**Oryza sativa prx39 – Peroxidase**

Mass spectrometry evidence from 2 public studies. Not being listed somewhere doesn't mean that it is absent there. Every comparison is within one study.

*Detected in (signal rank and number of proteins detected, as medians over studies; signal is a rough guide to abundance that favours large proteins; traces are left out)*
• shoot: rank 2400 of 4300 (1 study)
• shoot (Oryza sativa with Rhizoctonia solani): rank 2500 of 4300 (1 study)
• leaf: rank 3700 of 6200 (1 study)